**GOLGA5 protein (GOLGA5), Bos taurus**

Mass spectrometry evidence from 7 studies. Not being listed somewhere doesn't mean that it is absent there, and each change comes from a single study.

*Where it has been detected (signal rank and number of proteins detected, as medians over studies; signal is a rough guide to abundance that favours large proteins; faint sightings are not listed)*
- testis [no. 1500 of 4400 (1 study)]
- submandibular gland [no. 1200 of 3100 (1 study)]
- MDBK cells [no. 1300 of 3100 (1 study)]
- MDBK cells (Bos taurus with Caprine alphaherpesvirus 1) [no. 1300 of 3100 (1 study)]
- anterior pituitary [no. 1600 of 3800 (1 study)]
- cumulus cells [no. 1400 of 2100 (1 study)]
- kidney [no. 3000 of 5200 (1 study)]
- granulosa cells [no. 2700 of 4100 (1 study)]